== OTULIN, Ubiquitin thioesterase otulin in Homo sapiens (entries 1 to 233 of 466) ==

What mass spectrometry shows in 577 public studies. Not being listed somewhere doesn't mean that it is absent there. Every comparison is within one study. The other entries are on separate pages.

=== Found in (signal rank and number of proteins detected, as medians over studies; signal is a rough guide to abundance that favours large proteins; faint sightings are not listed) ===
  HEK293 Flp-In cells | rank 170 of 8400 (1 study)
  brain organoids (Homo sapiens with Oropouche virus) | rank 540 of 5200 (1 study)
  blood | rank 540 of 3400 (1 study)
  NCI-H660 cells | rank 1200 of 9500 (1 study)
  Flp-In 293 cells | rank 1100 of 7700 (1 study)
  2-cell embryo | rank 1000 of 6100 (1 study)
  cervical squamous cell carcinoma cells | rank 1100 of 6300 (1 study)
  germinal vesicle oocytes | rank 1100 of 6000 (1 study)
  RC-K8 cells | rank 1400 of 7800 (1 study)
  B cells | rank 1200 of 4900 (2 studies, 640 to 1700)
  LX-2 cells | rank 1500 of 7300 (2 studies, 1500 to 1600)
  red blood cells | rank 550 of 930 (1 study)
  cultured adipocytes | rank 1500 of 6000 (1 study)
  NCI-H1568 cells | rank 1800 of 7200 (1 study)
  iPSC-derived cardioids | rank 1400 of 4600 (1 study)
  H460 cells | rank 1800 of 6500 (1 study)
  blastocyst | rank 1700 of 5800 (1 study)
  iPSC-derived midbrain progenitor cells | rank 1800 of 6700 (1 study)
  bronchoalveolar lavage fluid | rank 1500 of 4600 (1 study)
  oocytes | rank 1000 of 1900 (1 study)
  skull bone marrow | rank 1500 of 4300 (1 study)
  SEM cells | rank 2100 of 8100 (1 study)
  pelvis bone marrow | rank 1700 of 5500 (1 study)
  WM239A cells | rank 2000 of 7200 (1 study)
  patient-derived glioblastoma cells | rank 1500 of 4100 (1 study)
  MCF7 and T47D cells | rank 2000 of 7400 (1 study)
  iPSC-derived macrophages | rank 2100 of 7200 (2 studies, 1700 to 2400)
  skin-derived mast cells | rank 1600 of 4100 (1 study)
  limbal epithelial stem cells | rank 1600 of 4100 (1 study)
  pleura | rank 1900 of 5500 (1 study)
  BxPC-3 cells | rank 1500 of 3400 (2 studies, 1400 to 1500)
  iPSC-derived microglia | rank 2100 of 6500 (3 studies, 1500 to 2200)
  MDA-MB-468 cells | rank 2500 of 8800 (2 studies, 2100 to 2800)
  Merkel cell carcinoma xenograft tumor (Homo sapiens with Mus musculus) | rank 2700 of 11000 (1 study)
  HLE-B3 cells | rank 1800 of 4600 (1 study)
  hESC-derived organoids | rank 2200 of 7200 (1 study)
  cultured cancer cells | rank 2400 of 8300 (1 study)
  BT-549 cells | rank 2300 of 7200 (2 studies, 1900 to 2600)
  SeAx cells | rank 1600 of 3500 (1 study)
  HEK293A cells | rank 1800 of 4400 (1 study)
  SD-1 cells | rank 2000 of 5700 (1 study)
  EBC-1 cells | rank 2300 of 7100 (1 study)
  GSC456 glioblastoma stem cells | rank 2300 of 7000 (1 study)
  liver spheroids | rank 2100 of 5900 (1 study)
  hepatocyte spheroids | rank 1700 of 3700 (1 study)
  OV81.2 cells | rank 2300 of 7200 (1 study)
  H4 neuroglioma cells | rank 1600 of 3500 (1 study)
  monocytes | rank 1700 of 3900 (1 study)
  mobilized peripheral blood CD34+ cells | rank 2500 of 8300 (1 study)
  blood platelets | rank 1700 of 3700 (2 studies)
  Panc 10.05 cells | rank 2100 of 5500 (1 study)
  BT-20 cells | rank 2500 of 8100 (1 study)
  NALM-6 cells | rank 2500 of 8100 (1 study)
  JeKo-1 cells | rank 2100 of 5500 (1 study)
  RKO cells | rank 2400 of 7000 (5 studies, 1600 to 3500)
  PL-21 cells | rank 2100 of 5700 (1 study)
  T cells | rank 2000 of 5100 (3 studies, 1800 to 2200)
  embryoid bodies | rank 2400 of 7200 (1 study)
  THP-1 macrophages (Homo sapiens with Vaccinia virus) | rank 2400 of 7200 (1 study)
  THP-1 cells (Homo sapiens with Semliki Forest virus) | rank 2000 of 4900 (1 study)
  293T cells (Homo sapiens with Severe acute respiratory syndrome coronavirus 2) | rank 2500 of 7600 (1 study)
  OCI-Ly1 cells | rank 2600 of 7900 (1 study)
  OVCAR-8 cells | rank 2300 of 6300 (2 studies, 1200 to 3400)
  293T cells | rank 2500 of 7600 (1 study)
  leukemic stem/progenitor cells | rank 2600 of 7800 (1 study)
  Burkitt lymphoma tumor | rank 2000 of 4900 (1 study)
  Ishikawa cells | rank 2400 of 6800 (1 study)
  AMO-1 cells | rank 2100 of 5300 (1 study)
  vertebra bone marrow | rank 2200 of 5400 (1 study)
  LP-1 cells | rank 2600 of 8100 (1 study)
  JJN-3 cells | rank 2700 of 8400 (1 study)
  QBI-293 cells | rank 2500 of 7000 (1 study)
  memory T cells | rank 2200 of 5500 (1 study)
  CD8+ T cell clones | rank 1600 of 2800 (1 study)
  OCI-AML2 cells | rank 2000 of 4400 (2 studies, 690 to 3300)
  Flp-In T-REx 293 cells | rank 2700 of 8300 (1 study)
  HaCaT cells (Homo sapiens with Human alphaherpesvirus 1) | rank 2300 of 5800 (1 study)
  placenta barrier model | rank 2500 of 7000 (1 study)
  SKM-1 cells | rank 2400 of 6000 (1 study)
  HMy2.C1R cells | rank 2700 of 7700 (1 study)
  urothelial tumor cells | rank 1900 of 3700 (1 study)
  urothelial tumoroids | rank 1900 of 3800 (1 study)
  THP-1 macrophages | rank 2300 of 5500 (5 studies, 2000 to 3400)
  dermal microvascular endothelial cells | rank 2500 of 6700 (2 studies, 2000 to 3100)
  KBM-7 cells | rank 2700 of 7500 (1 study)
  C-28/I2 cells | rank 1900 of 3800 (1 study)
  HUVEC-CS cells | rank 2400 of 5900 (1 study)
  CHME3 cells | rank 1900 of 3800 (1 study)
  midbrain organoids | rank 2500 of 6300 (1 study)
  epidermis of skin equivalent | rank 1900 of 3700 (1 study)
  SiHa cells (Homo sapiens with Human papillomavirus type 16) | rank 2000 of 3900 (1 study)
  22Rv1 cells | rank 2400 of 5900 (4 studies, 1700 to 3600)
  SCC61 cells | rank 1800 of 3300 (1 study)
  HEK293 cells | rank 2700 of 7100 (30 studies, middle half 2400 to 3500)
  platelets | rank 1900 of 3500 (3 studies, 1400 to 2400)
  GP2d cells | rank 2500 of 6200 (1 study)
  HPAC cells | rank 2500 of 6100 (1 study)
  LS180 cells | rank 3400 of 11000 (1 study)
  CD4+ CAR-T cells | rank 2300 of 5100 (1 study)
  OECM-1 cells | rank 2700 of 6700 (1 study)
  1321N1 cells | rank 3400 of 11000 (1 study)
  sperm | rank 2300 of 5000 (3 studies, 2300 to 2600)
  telencephalic organoids | rank 2500 of 5900 (1 study)
  U2OS cells | rank 2700 of 6700 (11 studies, middle half 2400 to 3400)
  MM.1S cells | rank 2500 of 5600 (8 studies, middle half 2000 to 3100)
  H1299 cells | rank 2800 of 7300 (3 studies, 2600 to 3000)
  GAMG cells | rank 2800 of 7000 (2 studies, 2200 to 3300)
  iPSC-derived neuronal cells | rank 2900 of 7600 (1 study)
  KG-1 cells | rank 2600 of 6000 (1 study)
  LPS141 cells | rank 2700 of 6600 (1 study)
  Kasumi-1 cells | rank 2200 of 4500 (3 studies, 2200 to 3600)
  SUM159PT cells | rank 2600 of 6000 (4 studies, 1900 to 3000)
  skin organoid epidermis | rank 2800 of 7100 (1 study)
  peripheral blood mononuclear cells | rank 2600 of 6300 (3 studies, 2300 to 3200)
  MRC-5 cells (Homo sapiens with Simian adenovirus Y25 with Severe acute respiratory syndrome coronavirus 2) | rank 2600 of 5900 (1 study)
  MCF-7 cells | rank 2800 of 7200 (13 studies, middle half 2400 to 3400)
  SK-MEL-147 cells | rank 3000 of 8000 (1 study)
  RS4;11 cells | rank 2600 of 5800 (1 study)
  mesangial cells | rank 2800 of 6800 (1 study)
  Jurkat cells | rank 2800 of 6800 (11 studies, middle half 2200 to 3100)
  SaOS-2 cells | rank 2500 of 5400 (2 studies, 1900 to 3100)
  U-937 cells | rank 2700 of 6400 (3 studies, 2200 to 3800)
  lymphoma cell lines | rank 3200 of 9100 (1 study)
  PC-3 cells | rank 2900 of 7200 (6 studies, 1400 to 4200)
  MEL202 R625G-DEG cells | rank 3000 of 7900 (1 study)
  DU145 cells | rank 2700 of 6200 (2 studies, 2100 to 3200)
  NCI-H292 cells | rank 2600 of 6000 (1 study)
  OCI-AML3 cells | rank 2200 of 4300 (3 studies, 1800 to 2400)
  lung | rank 3200 of 8800 (3 studies, 3000 to 3700)
  KURAMOCHI cells | rank 2400 of 5100 (1 study)
  OPM-2 cells | rank 3100 of 8100 (1 study)
  fibroblasts (Homo sapiens with Murine respirovirus) | rank 2900 of 7300 (1 study)
  TEX cells | rank 2800 of 6800 (1 study)
  MRC-5 cells | rank 2600 of 5900 (1 study)
  HT-1080 cells | rank 3100 of 8200 (3 studies, 2600 to 3300)
  microglia | rank 2900 of 7200 (1 study)
  IMR-90 cells | rank 3000 of 7500 (1 study)
  RCC4 cells | rank 2800 of 6300 (1 study)
  LM2 cells | rank 3000 of 7400 (1 study)
  podocytes | rank 1900 of 2900 (1 study)
  monocyte-derived macrophages | rank 2700 of 5800 (4 studies, 2000 to 3700)
  CD8+ CAR-T cells | rank 2800 of 6400 (1 study)
  Huh7 cells (Homo sapiens with Severe acute respiratory syndrome coronavirus 2) | rank 2700 of 5900 (2 studies, 2000 to 3300)
  A549-ACE2 cells (Homo sapiens with Severe acute respiratory syndrome coronavirus 2) | rank 2700 of 6000 (2 studies, 2000 to 3400)
  THP-1 cells | rank 2700 of 6100 (10 studies, middle half 2300 to 3400)
  Hs 578T cells | rank 2600 of 5600 (2 studies, 2100 to 3100)
  AML cells | rank 2900 of 6600 (1 study)
  colorectal tumor | rank 2900 of 6600 (2 studies, 920 to 4800)
  Ramos cells | rank 2900 of 6600 (3 studies, 1200 to 3400)
  H441 cells | rank 3100 of 7700 (2 studies, 2900 to 3300)
  U1 cells (Homo sapiens with Human immunodeficiency virus 1) | rank 2800 of 6400 (1 study)
  NCI-H1975 cells | rank 3200 of 7900 (1 study)
  AsPC-1 cells | rank 2900 of 6700 (1 study)
  SW620 cells | rank 2900 of 6800 (3 studies, 2300 to 3300)
  fibroblasts (Homo sapiens with human cytomegalovirus) | rank 2900 of 6600 (1 study)
  PLB-985 cells | rank 2700 of 5900 (1 study)
  Huh7 cells | rank 3200 of 7900 (6 studies, 900 to 3700)
  SNU-C5 cells (Homo sapiens with Escherichia coli) | rank 3400 of 9100 (1 study)
  SW1990 cells | rank 3000 of 7000 (1 study)
  glioblastoma cells | rank 3400 of 8700 (2 studies, 3100 to 3600)
  SNU-C5 cells | rank 3200 of 8000 (1 study)
  RERF-LC-KJ cells | rank 2100 of 3300 (1 study)
  THP-1 cells (Homo sapiens with Mycobacterium marinum) | rank 2000 of 3100 (1 study)
  T-REx-293 cells | rank 3100 of 7100 (2 studies, 2800 to 3300)
  embryonic stem cells | rank 3500 of 9300 (2 studies, 2300 to 4700)
  Caco-2 cells | rank 2800 of 6000 (4 studies, 2200 to 4000)
  cancer cell lines | rank 3100 of 6900 (2 studies, 2600 to 3600)
  foreskin fibroblasts | rank 3100 of 7200 (1 study)
  synovial membrane | rank 3100 of 7000 (1 study)
  KG-1a cells | rank 2800 of 6000 (1 study)
  MDA-MB-231 cells | rank 2900 of 6300 (16 studies, middle half 2500 to 3400)
  ML-2 cells | rank 2800 of 5800 (1 study)
  HFFF-TERT fibroblasts (Homo sapiens with Human betaherpesvirus 5) | rank 3100 of 7000 (2 studies, 2200 to 4000)
  lentoid bodies | rank 3500 of 8700 (1 study)
  A-498 cells | rank 3200 of 7400 (1 study)
  HEK293T cells | rank 3200 of 7100 (21 studies, middle half 2700 to 3400)
  hematopoietic stem cells | rank 2200 of 3500 (1 study)
  K562 cells | rank 3000 of 6500 (18 studies, middle half 2700 to 3300)
  blood neutrophils | rank 2500 of 4400 (4 studies, 2400 to 2800)
  vertebra | rank 2800 of 5700 (1 study)
  NCI-H929 cells | rank 3500 of 8500 (1 study)
  A549 cells (Homo sapiens with Simian adenovirus Y25 with Severe acute respiratory syndrome coronavirus 2) | rank 3000 of 6400 (1 study)
  skeletal muscle | rank 2600 of 4900 (2 studies, 2200 to 3000)
  trophectoderm-like cells | rank 3500 of 8600 (1 study)
  EOL-1 cells | rank 2900 of 5900 (1 study)
  pericytes (Homo sapiens with Severe acute respiratory syndrome coronavirus 2) | rank 3100 of 6500 (1 study)
  A549-ACE2 cells | rank 3000 of 6000 (2 studies, 2300 to 3600)
  prostate tumor orthograft (Homo sapiens with Mus musculus) | rank 2100 of 3100 (1 study)
  lung microvascular endothelial cells | rank 2600 of 4600 (1 study)
  pericytes (Homo sapiens with Human immunodeficiency virus 1 with Severe acute respiratory syndrome coronavirus 2) | rank 3100 of 6500 (1 study)
  kidney | rank 2800 of 5400 (2 studies, 2600 to 3000)
  bronchial epithelial cells | rank 2800 of 5500 (1 study)
  primary hepatocytes | rank 2800 of 5400 (2 studies, 2700 to 3000)
  bronchial epithelial cells (Homo sapiens with Severe acute respiratory syndrome-related coronavirus) | rank 2900 of 5400 (1 study)
  activated CD4+ T cells | rank 2300 of 3400 (1 study)
  CD4+ T cells | rank 3400 of 7700 (2 studies, 2000 to 4800)
  T47D cells | rank 3100 of 6400 (2 studies, 2300 to 3900)
  lung tumor | rank 3200 of 6600 (3 studies, 2100 to 4700)
  LNCaP cells | rank 3100 of 6400 (4 studies, 1500 to 3400)
  synovial fibroblasts | rank 3000 of 6000 (1 study)
  A431/CCKBR cells | rank 2300 of 3500 (1 study)
  iPSC-derived neural cells | rank 3600 of 8300 (1 study)
  ME-1 cells | rank 3000 of 5800 (1 study)
  EGI-1 cells | rank 3000 of 5800 (1 study)
  HGEK-16 gingival keratinocytes (Homo sapiens with Aggregatibacter aphrophilus) | rank 2300 of 3300 (1 study)
  monocyte-derived mature dendritic cells (Homo sapiens with Human alphaherpesvirus 2) | rank 2500 of 3900 (1 study)
  organotypic epidermis | rank 3200 of 6700 (1 study)
  pancreatic duct-like organoids | rank 2800 of 5000 (2 studies, 2600 to 2900)
  SK-MEL-28 cells | rank 4100 of 11000 (1 study)
  aortic smooth muscle cells | rank 2900 of 5300 (1 study)
  ovarian clear cell carcinoma cells | rank 3100 of 6100 (1 study)
  keratinocytes | rank 2700 of 4600 (2 studies, 2500 to 2800)
  tonsil | rank 2800 of 5000 (1 study)
  HaCaT cells | rank 3600 of 8400 (3 studies, 2400 to 4200)
  SET-2 cells | rank 3100 of 5900 (1 study)
  colorectal adenoma | rank 3200 of 6300 (2 studies, 2700 to 3600)
  KM12L4a cells | rank 3000 of 5600 (1 study)
  PSN1 cells | rank 3800 of 8900 (1 study)
  A549 cells | rank 3400 of 7200 (17 studies, middle half 2800 to 4200)
  head and neck squamous cell carcinoma tumor | rank 3800 of 9200 (1 study)
  HL-60 cells | rank 3000 of 5700 (3 studies, 960 to 3400)
  umbilical vein endothelial cells | rank 3100 of 5900 (2 studies, 2500 to 3700)
  osteoblasts | rank 3400 of 7100 (1 study)
  HGEK-16 gingival keratinocytes (Homo sapiens with Aggregatibacter actinomycetemcomitans) | rank 2300 of 3300 (1 study)
  skull | rank 2900 of 5100 (1 study)
  MIA PaCa-2 cells | rank 3300 of 6800 (5 studies, 2800 to 5300)
  NB1 cells | rank 3700 of 8300 (2 studies, 3200 to 4100)
  UT-7 cells | rank 3100 of 5900 (1 study)
  LM3 cells | rank 2900 of 5300 (1 study)
  urothelial cells | rank 3500 of 7500 (1 study)
  ARPE-19 cells | rank 3700 of 8300 (1 study)
  BLM cells | rank 3500 of 7700 (1 study)
  SK-OV-3 cells | rank 2800 of 4900 (2 studies, 2600 to 3100)